# Matrin-3 (MATR3) in Macaca mulatta

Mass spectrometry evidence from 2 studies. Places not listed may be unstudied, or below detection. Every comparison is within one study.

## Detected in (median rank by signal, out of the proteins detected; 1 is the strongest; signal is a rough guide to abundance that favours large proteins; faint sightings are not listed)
thymus — no. 430 of 6800 (1 study)
pituitary gland — no. 530 of 7200 (1 study)
ovary — no. 440 of 4400 (1 study)
spleen — no. 600 of 6400 (1 study)
supramarginal gyrus — no. 700 of 6200 (1 study)
fallopian tube — no. 770 of 6400 (1 study)
frontal pole — no. 800 of 6000 (1 study)
thyroid gland — no. 770 of 5000 (1 study)
lung — no. 920 of 6200 (1 study)
liver — no. 850 of 4900 (1 study)
cecum — no. 980 of 6500 (1 study)
duodenum — no. 940 of 5900 (1 study)
uterus — no. 900 of 4800 (1 study)
skin of back — no. 940 of 5300 (1 study)
ileocecum — no. 960 of 5300 (1 study)
stomach — no. 1100 of 6600 (1 study)
superior temporal gyrus — no. 1000 of 6000 (1 study)
kidney — no. 1200 of 5900 (1 study)
hippocampus — no. 1200 of 5800 (1 study)
adrenal gland — no. 1400 of 7100 (1 study)
aortic arch — no. 1200 of 4800 (1 study)
hypothalamus — no. 1400 of 6100 (1 study)
pancreas — no. 1500 of 5300 (1 study)
primary visual cortex — no. 830 of 1200 (1 study)
femoral artery — no. 1400 of 3500 (1 study)
facial skin — no. 1400 of 3400 (1 study)
carotid artery — no. 1800 of 4500 (1 study)
femoral vein — no. 1800 of 3300 (1 study)
heart — no. 2000 of 3300 (1 study)